**Metabolite differences between son and mother bulbs of Corydalis yanhusuo at maturity (negative ion mode)**

Corydalis yanhusuo forms a mother bulb from the re-expanded original stem and son bulbs from axillary buds on rhizomes. Both kinds of bulb were collected from field plants on April 26, at maturity. They were profiled by widely targeted LC-MS/MS in negative ion mode, and son bulbs are compared with mother bulbs.

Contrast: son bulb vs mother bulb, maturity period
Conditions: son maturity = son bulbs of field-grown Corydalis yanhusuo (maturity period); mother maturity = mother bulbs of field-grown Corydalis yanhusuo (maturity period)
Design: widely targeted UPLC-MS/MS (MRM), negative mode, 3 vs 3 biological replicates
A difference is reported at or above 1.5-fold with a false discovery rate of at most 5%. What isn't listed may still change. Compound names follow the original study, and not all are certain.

Of 256 compounds tested, 11 were higher and 4 lower in “son maturity” than in “mother maturity”.

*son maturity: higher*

| metabolite | fold | replicates agreeing |
| --- | --- | --- |
| Canthoside A | 3.8x | 3/3 |
| Arabinose | 3.5x | 3/3 |
| Pimaric acid | 2.6x | 3/3 |
| Ethylmalonic acid | 2.5x | 3/3 |
| 2-Deoxyribose 1-phosphate (tentative) | 2.4x | 3/3 |
| 2-Hydroxyhexadecanoic acid | 2.3x | 3/3 |
| Fumaric acid | 2.3x | 3/3 |
| Pimelic acid (tentative) | 1.8x | 3/3 |
| 2-Propylsuccinic acid (tentative) | 1.8x | 3/3 |
| Maslinic acid (tentative) | 1.7x | 3/3 |
| 2,3-Dihydroxy-12-ursen-28-oic acid (tentative) | 1.6x | 3/3 |

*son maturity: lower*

| name | fold | replicates agreeing |
| --- | --- | --- |
| 1-O-Gentisoyl glucoside (tentative) | 3.7x | 3/3 |
| 1-O-Galloylglucose | 3x | 3/3 |
| N-Acetylmethionine | 2.7x | 3/3 |
| 2-Isopropylmalic acid (tentative) | 1.7x | 3/3 |

At maturity the two bulb types are broadly similar, with few compounds passing the test for a difference. Son bulbs carry somewhat more arabinose, fumaric acid and canthoside A. Mother bulbs retain more 1-O-galloylglucose and 1-O-gentisoyl glucoside.